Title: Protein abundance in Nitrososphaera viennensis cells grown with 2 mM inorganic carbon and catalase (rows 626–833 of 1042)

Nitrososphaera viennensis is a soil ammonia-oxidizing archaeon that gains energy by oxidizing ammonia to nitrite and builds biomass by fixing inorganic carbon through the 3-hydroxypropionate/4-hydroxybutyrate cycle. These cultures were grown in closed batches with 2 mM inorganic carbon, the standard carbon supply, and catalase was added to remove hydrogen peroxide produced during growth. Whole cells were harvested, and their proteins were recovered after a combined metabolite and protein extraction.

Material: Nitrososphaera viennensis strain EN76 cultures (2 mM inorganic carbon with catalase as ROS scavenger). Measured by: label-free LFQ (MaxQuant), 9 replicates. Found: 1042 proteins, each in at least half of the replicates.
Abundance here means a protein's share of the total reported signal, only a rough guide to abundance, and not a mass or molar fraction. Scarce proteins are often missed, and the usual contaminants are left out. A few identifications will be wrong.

626. NVIE_006080 DUF2203 domain-containing protein [A0A060HMK9] | 130 ppm
627. NVIE_022570 Putative adenylate kinase [A0A060HIW5] | 130 ppm
628. NVIE_023170 Uncharacterized protein [A0A060HTZ7] | 130 ppm
629. NVIE_011860 MEMO1 family protein NVIE_011860 [A0A060HQJ8] | 130 ppm
630. NVIE_028690 Methyl-accepting transducer domain-containing protein [A0A060HKV1] | 130 ppm
631. NVIE_0541 Putative transcriptional regulator, XRE family [A0A060HGL8] | 130 ppm
632. NVIE_007560 Putative iron (Metal) dependent repressor, DtxR family [A0A060HE87] | 130 ppm
633. NVIE_026390 6-pyruvoyl tetrahydropterin synthase [A0A060HN85] | 120 ppm
634. NVIE_001550 Sjogrens syndrome scleroderma autoantigen 1 [A0A060HG48] | 120 ppm
635. NVIE_001930 Putative sensor protein [A0A060HLB0] | 120 ppm
636. NVIE_007980 Uncharacterized protein [A0A060HHH5] | 120 ppm
637. NVIE_023740 Uncharacterized protein [A0A060HN80] | 120 ppm
638. purC Phosphoribosylaminoimidazole-succinocarboxamide synthase [A0A060HH76] | 120 ppm
639. NVIE_024250 Putative thioesterase superfamily protein [A0A060HNE4] | 120 ppm
640. NVIE_013970 Putative TfuA domain-containing protein [A0A060HR31] | 120 ppm
641. NVIE_028520 Putative metallophosphoesterase [A0A060HUL4] | 120 ppm
642. aspC Aminotransferase [A0A060HHE7] | 120 ppm
643. NVIE_029740 Uncharacterized protein [A0A060HP32] | 120 ppm
644. NVIE_029200 Putative rhomboid family protein [A0A060HNY9] | 120 ppm
645. NVIE_017090 Uncharacterized protein [A0A060HS38] | 120 ppm
646. NVIE_004120 Putative UspA domain protein [A0A060HGX9] | 120 ppm
647. dnaJ-2 Chaperone protein DnaJ [A0A060HJC0] | 120 ppm
648. NVIE_024610 Uncharacterized protein [A0A060HJI5] | 120 ppm
649. NVIE_027880 Water stress and hypersensitive response domain-containing protein [A0A060HPK0] | 120 ppm
650. NVIE_011740 Cupin type-2 domain-containing protein [A0A060HQI6] | 120 ppm
651. NVIE_006490 Putative peptidase M50 [A0A060HH13] | 120 ppm
652. NVIE_007240 Amino acid ABC transporter substrate binding protein [A0A060HHB6] | 120 ppm
653. NVIE_017580 Dodecin domain-containing protein [A0A060HR82] | 120 ppm
654. NVIE_003460 Putative transcription elongation factor NusA [A0A060HMV9] | 120 ppm
655. fixC Putative FAD-dependent, fixCX-like electron-transfer flavoprotein [A0A060HIH7] | 120 ppm
656. NVIE_015130 CBS and Zinc Finger C2H2 domain-containing membrane protein [A0A060HJR3] | 120 ppm
657. NVIE_004610 Uncharacterized protein family UPF0201 [A0A060HM52] | 110 ppm, seen in 8 of 9
658. NVIE_021510 HEPN domain-containing protein [A0A060HSJ6] | 110 ppm
659. cysM1 Putative cysteine synthase [A0A060HR66] | 110 ppm
660. NVIE_021020 Putative Zinc uptake transporter, ATP-binding protein [A0A060HLK0] | 110 ppm
661. ilvA Threonine ammonia-lyase [A0A060HEX9] | 110 ppm
662. NVIE_007480 Peptidase M3A/M3B catalytic domain-containing protein [A0A060HN31] | 110 ppm, seen in 8 of 9
663. ftsY Signal recognition particle receptor FtsY [A0A060HW94] | 110 ppm
664. NVIE_015460 tRNA (guanine(46)-N(7))-methyltransferase [A0A060HKM2] | 110 ppm
665. NVIE_017230 Uncharacterized protein [A0A060HS51] | 110 ppm
666. glnA Glutamate-ammonia ligase / Glutamine synthetase [A0A060HFS4] | 110 ppm, seen in 8 of 9
667. serB Phosphoserine phosphatase SerB [A0A060HHJ7] | 110 ppm
668. tgtA tRNA-guanine(15) transglycosylase [A0A060HIV8] | 110 ppm
669. metG Methionine--tRNA ligase [A0A060HIU2] | 110 ppm
670. NVIE_020370 Putative carbon-nitrogen hydrolase [A0A060HI87] | 110 ppm
671. NVIE_022450 Putative beta-lactamase domain protein [A0A060HSR7] | 110 ppm
672. NVIE_030160 Uncharacterized protein [A0A060HP71] | 110 ppm, seen in 7 of 9
673. mre11 DNA double-strand break repair protein Mre11 [A0A060HH86] | 110 ppm
674. NVIE_1768 Transcription regulator TrmB N-terminal domain-containing protein [A0A060HHC2] | 110 ppm
675. NVIE_008700 Glycosyltransferase 2-like domain-containing protein [A0A060HPF0] | 110 ppm
676. NVIE_025110 UPF0201 protein NVIE_025110 [A0A060HNQ6] | 110 ppm
677. lysK Putative [A0A060HLK9] | 110 ppm
678. radA2 DNA repair and recombination protein RadA [A0A060HHA7] | 110 ppm
679. purN Phosphoribosylglycinamide formyltransferase [A0A060HRC6] | 110 ppm
680. argD2 Acetylornithine aminotransferase [A0A060HFM6] | 110 ppm
681. gltA Citrate synthase [A0A060HJQ2] | 110 ppm
682. NVIE_012780 DUF126 domain-containing protein [A0A060HJ15] | 110 ppm
683. endA2 tRNA-splicing endonuclease [A0A060HD49] | 100 ppm
684. NVIE_013550 NIF superfamily domain-containing protein [A0A060HJ93] | 100 ppm
685. NVIE_017380 Putative serine/threonine protein kinase [A0A060HLA8] | 100 ppm
686. NVIE_021500 HTH arsR-type domain-containing protein [A0A060HMR7] | 100 ppm
687. NVIE_024070 Putative FMN-dependent luciferase-like monooxygenase family protein [A0A060HNC2] | 100 ppm
688. NVIE_009170 Putative Metal dependent phosphohydrolase [A0A060HPK5] | 100 ppm
689. NVIE_007030 Putative Pyridoxamine 5-phosphate oxidase [A0A060HP24] | 100 ppm
690. mvaA 3-hydroxy-3-methylglutaryl coenzyme A reductase [A0A060HJ69] | 100 ppm
691. rpl29p 50S ribosomal protein L29 [A0A060HNA6] | 100 ppm, seen in 8 of 9
692. NVIE_000160 Uncharacterized protein [A0A060HEY9] | 100 ppm
693. glnA2 Glutamate-ammonia ligase / glutamine synthetase [A0A060HLL2] | 100 ppm
694. NVIE_018610 DUF541 domain-containing protein [A0A060HRG5] | 99 ppm
695. NVIE_029440 Uncharacterized protein [A0A060HW07] | 99 ppm
696. NVIE_003080 ArsR family transcriptional regulator [A0A060HMS8] | 98 ppm
697. NVIE_015500 Putative HEAT repeat-containing PBS lyase [A0A060HGS4] | 98 ppm, seen in 8 of 9
698. NVIE_008530 Putative NAD-dependent alcohol dehydrogenase [A0A060HHN2] | 98 ppm
699. accC Acetyl-CoA/propionyl-CoA carboxylase, biotin carboxylation subunit [A0A060HJZ9] | 98 ppm
700. NVIE_019170 Uncharacterized protein [A0A060HLS8] | 97 ppm
701. NVIE_015190 Double-stranded DNA-binding protein [A0A060HGN1] | 97 ppm, seen in 8 of 9
702. NVIE_028410 Uncharacterized protein [A0A060HPP9] | 97 ppm
703. NVIE_026500 C2H2-type domain-containing protein [A0A060HK91] | 95 ppm, seen in 8 of 9
704. thrC2 Threonine synthase [A0A060HT42] | 95 ppm
705. csd Putative cysteine desulfurase [A0A060HNY5] | 95 ppm
706. aco Aconitate hydratase [A0A060HP07] | 95 ppm
707. NVIE_002260 Uncharacterized protein [A0A060HLH5] | 94 ppm
708. NVIE_014800 Putative GAF sensor protein [A0A060HQ98] | 94 ppm
709. NVIE_000450 Putative beta-lactamase domain-containing metal-dependent RNase [A0A060HF22] | 93 ppm
710. NVIE_030150 Thiamine-binding protein domain-containing protein [A0A060HWA1] | 92 ppm
711. aroK Shikimate kinase [A0A060HGS3] | 92 ppm
712. msrB2 Methionine sulfoxide reductase B [A0A060HHJ0] | 91 ppm
713. NVIE_010560 ArnR1-like winged helix-turn-helix domain-containing protein [A0A060HIB8] | 91 ppm
714. NVIE_028870 3-demethylubiquinone-9 3-methyltransferase [A0A060HVT4] | 91 ppm
715. NVIE_000990 Uncharacterized protein [A0A060HFY0] | 91 ppm
716. tmk Probable thymidylate kinase [A0A060HS74] | 90 ppm
717. NVIE_029920 HNH nuclease domain-containing protein [A0A060HL76] | 90 ppm, seen in 6 of 9
718. NVIE_000720 Putative siroheme synthase [A0A060HFV2] | 90 ppm
719. NVIE_027250 Radical SAM domain protein [A0A060HU99] | 90 ppm
720. gpmB 2,3-bisphosphoglycerate-dependent phosphoglycerate mutase [A0A060HNI8] | 89 ppm
721. rpl24e 50S ribosomal protein L24e [A0A060HVY7] | 89 ppm
722. NVIE_017900 Putative pterin-4-alpha-carbinolamine dehydratase [A0A060HKP8] | 89 ppm
723. csl4 Exosome complex component Csl4 [A0A060HSZ7] | 88 ppm
724. NVIE_013570 Putative nucleoside-triphosphatase [A0A060HJY6] | 88 ppm
725. cobM Precorrin-4 C11-methyltransferase [A0A060HSI0] | 88 ppm
726. NVIE_027770 Uncharacterized protein [A0A060HKL0] | 88 ppm
727. NVIE_000760 Uncharacterized protein [A0A060HBV5] | 87 ppm, seen in 8 of 9
728. NVIE_030270 SpaA-like prealbumin fold domain-containing protein [A0A060HLB2] | 87 ppm
729. NVIE_028850 Acetyltransferase-like protein [A0A060HPV0] | 86 ppm
730. NVIE_015120 Putative Uncharacterized membrane-associated protein [A0A060HRC9] | 86 ppm
731. NVIE_0230 Uncharacterized protein [A0A060HFS3] | 86 ppm, seen in 8 of 9
732. NVIE_024870 Uncharacterized protein [A0A060HMN3] | 85 ppm
733. phaC Poly(R)-hydroxyalkanoic acid synthase [A0A060HGM9] | 85 ppm
734. iscS Cysteine desulfurase [A0A060HK03] | 85 ppm
735. mqnD 1,4-dihydroxy-6-naphtoate synthase [A0A060HRK6] | 84 ppm, seen in 8 of 9
736. hisH Imidazole glycerol phosphate synthase subunit HisH [A0A060HMA7] | 84 ppm
737. cobI Precorrin-2 C20-methyltransferase [A0A060HRG9] | 82 ppm
738. cobO Cob(I)alamin adenosyltransferase [A0A060HH08] | 82 ppm
739. appF Peptide/opine/nickel ABC uptake transporter, ATP-binding protein [A0A060HRQ3] | 82 ppm
740. adh5 NAD-dependent alcohol dehydrogenase [A0A060HK18] | 82 ppm
741. nfo Probable endonuclease 4 [A0A060HHG5] | 82 ppm
742. NVIE_007760 Putative thiosulfate sulfurtransferase [A0A060HI74] | 81 ppm
743. NVIE_014270 YtkA-like domain-containing protein [A0A060HR58] | 81 ppm
744. tpiA Triosephosphate isomerase [A0A060HJH7] | 81 ppm
745. NVIE_026520 Uncharacterized protein [A0A060HP90] | 81 ppm
746. rocA 1-pyrroline-5-carboxylate dehydrogenase [A0A060HLX1] | 81 ppm
747. cysS-2 Cysteine--tRNA ligase [A0A060HM12] | 81 ppm
748. NVIE_004700 Uncharacterized protein [A0A060HM62] | 80 ppm
749. purU Formyltetrahydrofolate deformylase [A0A060HHR1] | 80 ppm
750. NVIE_000070 DUF6438 domain-containing protein [A0A060HBN0] | 80 ppm
751. ald Putative alanine dehydrogenase [A0A060HIJ3] | 79 ppm
752. NVIE_022430 Polymer-forming cytoskeletal protein [A0A060HIU7] | 79 ppm
753. NVIE_002710 DUF59 domain-containing protein [A0A060HMP8] | 79 ppm, seen in 7 of 9
754. NVIE_003580 Uncharacterized protein [A0A060HGT2] | 78 ppm
755. purP1 5-formaminoimidazole-4-carboxamide-1-(Beta)-D-ribofuranosyl 5-monophosphate ligase [A0A060HJF9] | 78 ppm
756. NVIE_009390 PilT protein domain protein [A0A060HER6] | 78 ppm, seen in 8 of 9
757. NVIE_019860 DUF3574 domain-containing protein [A0A060HSV6] | 78 ppm, seen in 8 of 9
758. NVIE_029680 Uncharacterized protein [A0A060HV05] | 78 ppm
759. NVIE_025220 Uncharacterized protein [A0A060HUM8] | 77 ppm
760. leuB 3-isopropylmalate dehydrogenase [A0A060HEI4] | 76 ppm
761. NVIE_028010 Uncharacterized protein [A0A060HVJ5] | 76 ppm
762. NVIE_014100 Transcriptional regulator, PadR family [A0A060HG92] | 75 ppm
763. NVIE_000020 Uncharacterized protein [A0A060HEX2] | 75 ppm
764. NVIE_025260 Putative Inositol-1-monophosphatase [A0A060HTL3] | 75 ppm, seen in 8 of 9
765. NVIE_020100 Uncharacterized protein [A0A060HRW2] | 74 ppm, seen in 8 of 9
766. bioD ATP-dependent dethiobiotin synthetase BioD [A0A060HD71] | 74 ppm
767. NVIE_014300 Copper resistance protein CopC/CopD [A0A060HK45] | 74 ppm, seen in 8 of 9
768. NVIE_002020 Putative hemerythrin HHE cation binding domain protein [A0A060HGA5] | 74 ppm, seen in 6 of 9
769. folD Bifunctional protein FolD [A0A060HIF3] | 73 ppm
770. NVIE_017370 Putative RNA-binding protein containing KH domain [A0A060HHD5] | 73 ppm
771. NVIE_1297 Uncharacterized protein [A0A060HJR8] | 73 ppm
772. NVIE_028240 Polyketide cyclase/dehydrase [A0A060HNQ2] | 73 ppm
773. NVIE_002920 Uncharacterized protein [A0A060HGM0] | 73 ppm
774. cofH2 FO synthase subunit 2 [A0A060HQN5] | 72 ppm, seen in 8 of 9
775. nadE NH(3)-dependent NAD(+) synthetase [A0A060HL98] | 72 ppm, seen in 6 of 9
776. NVIE_007410 Putative signal transduction response regulator, receiver domain [A0A060HP48] | 72 ppm
777. NVIE_007830 DUF1512 domain-containing protein [A0A060HP75] | 72 ppm
778. rlmE Ribosomal RNA large subunit methyltransferase E [A0A060HS43] | 72 ppm
779. NVIE_014840 Putative universal stress family protein [A0A060HKA6] | 72 ppm
780. NVIE_003920 Nitrogen regulatory protein P-II [A0A060HGW1] | 71 ppm
781. NVIE_015710 Uncharacterized protein [A0A060HKQ8] | 71 ppm, seen in 8 of 9
782. uvrB UvrABC system protein B [A0A060HII8] | 71 ppm
783. NVIE_018490 Putative FAD-dependent pyridine nucleotide-disulfide oxidoreductase (Sulfide:quinone oxidoreductase-like) [A0A060HRF5] | 70 ppm
784. NVIE_006830 Uncharacterized protein [A0A060HH54] | 70 ppm
785. NVIE_003960 Putative universal stress family protein [A0A060HCX3] | 70 ppm
786. thiC Phosphomethylpyrimidine synthase [A0A060HMT3] | 69 ppm, seen in 7 of 9
787. NVIE_005230 Uncharacterized protein [A0A060HDB2] | 68 ppm, seen in 8 of 9
788. NVIE_008360 Uncharacterized protein [A0A060HEF8] | 68 ppm
789. NVIE_025900 ABC uptake transporter, ATP-binding protein [A0A060HTU7] | 68 ppm
790. NVIE_029250 Putative subtilase family protein [A0A060HNZ2] | 68 ppm, seen in 8 of 9
791. NVIE_010110 Putative FMN-binding pyridoxamine 5-phosphate oxidase [A0A060HPW2] | 67 ppm, seen in 8 of 9
792. NVIE_000440 Cell division protein SepF [A0A060HM15] | 67 ppm
793. NVIE_019190 Uncharacterized protein [A0A060HSN4] | 67 ppm
794. NVIE_013120 Late embryogenesis abundant protein LEA-2 subgroup domain-containing protein [A0A060HQV1] | 67 ppm
795. purP2 5-formaminoimidazole-4-carboxamide-1-(Beta)-D-ribofuranosyl 5-monophosphate ligase [A0A060HJW3] | 67 ppm, seen in 7 of 9
796. NVIE_012250 Putative translin family protein [A0A060HIW3] | 66 ppm, seen in 8 of 9
797. NVIE_002540 Uncharacterized protein [A0A060HGI6] | 66 ppm, seen in 8 of 9
798. etfB Putative electron transfer flavoprotein, subunit beta [A0A060HJ67] | 66 ppm, seen in 8 of 9
799. NVIE_015550 DUF151 domain-containing protein [A0A060HGT0] | 66 ppm
800. cofD LPPG:FO 2-phospho-L-lactate transferase [A0A060HC34] | 66 ppm
801. NVIE_013600 GTP binding protein [A0A060HG46] | 66 ppm
802. NVIE_024740 Putative CBS domain-containing signal transduction [A0A060HML9] | 65 ppm, seen in 7 of 9
803. NVIE_022220 Putative transcriptional regulator, HxlR family [A0A060HTR3] | 65 ppm
804. pheS Phenylalanine--tRNA ligase alpha chain [A0A060HBR9] | 65 ppm
805. NVIE_007770 Putative iron (Metal) dependent repressor, DtxR family [A0A060HN55] | 65 ppm, seen in 8 of 9
806. galT Putative UDP-glucose-hexose-1-phosphate uridylyltransferase [A0A060HP03] | 64 ppm
807. NVIE_0897 Putative creatinine amidohydrolase [A0A060HPF5] | 64 ppm
808. NVIE_026490 Putative phosphate transport regulator [A0A060HN96] | 64 ppm
809. NVIE_010150 Archaeal histone [A0A060HNU7] | 64 ppm
810. NVIE_005260 Putative transcriptional regulator, AsnC family [A0A060HND0] | 63 ppm, seen in 8 of 9
811. NVIE_020960 Nudix hydrolase domain-containing protein [A0A060HT90] | 62 ppm, seen in 8 of 9
812. egsA Glycerol-1-phosphate dehydrogenase [A0A060HFS1] | 62 ppm, seen in 7 of 9
813. NVIE_023120 Putative Pyridoxamine 5-phosphate oxidase [A0A060HSW4] | 62 ppm
814. NVIE_007180 Beta-lactamase domain-containing protein [A0A060HP33] | 62 ppm
815. NVIE_022370 Nicotinamide-nucleotide adenylyltransferase [A0A060HM07] | 61 ppm, seen in 6 of 9
816. NVIE_014900 ParB-like N-terminal domain-containing protein [A0A060HQA9] | 61 ppm
817. metH1 Putative methionine synthase [A0A060HUY2] | 61 ppm
818. NVIE_2199 Antitoxin [A0A060HLT0] | 60 ppm
819. NVIE_013350 Micrococcal nuclease domain protein [A0A060HQX2] | 60 ppm
820. NVIE_019000 Uncharacterized protein [A0A060HHT4] | 59 ppm
821. NVIE_023850 Putative PLP-dependent glutamine-scyllo-inositol transaminase [A0A060HT36] | 59 ppm, seen in 7 of 9
822. aroE Shikimate dehydrogenase (NADP(+)) [A0A060HDI1] | 59 ppm, seen in 8 of 9
823. tfb3 Transcription initiation factor IIB [A0A060HQM4] | 59 ppm
824. NVIE_028930 Uncharacterized protein [A0A060HKX4] | 59 ppm
825. NVIE_013800 Roadblock/LAMTOR2 domain-containing protein [A0A060HG61] | 59 ppm
826. NVIE_001560 Protein translation factor SUI1 homolog [A0A060HL74] | 58 ppm, seen in 8 of 9
827. NVIE_015220 Putative SAM-dependent methyltransferase [A0A060HRD8] | 58 ppm
828. NVIE_024220 Uncharacterized protein [A0A060HUA2] | 58 ppm, seen in 6 of 9
829. NVIE_017000 Luciferase domain-containing protein [A0A060HKG5] | 57 ppm, seen in 6 of 9
830. NVIE_006580 Putative metal-dependent RNase with beta-lactamase domain [A0A060HNU8] | 57 ppm
831. cbiT Probable cobalt-precorrin-6B C(15)-methyltransferase (decarboxylating) [A0A060HTY4] | 57 ppm
832. NVIE_010570 Transcription regulator PadR N-terminal domain-containing protein [A0A060HF64] | 56 ppm
833. NVIE_007990 Uncharacterized protein [A0A060HEC0] | 56 ppm, seen in 8 of 9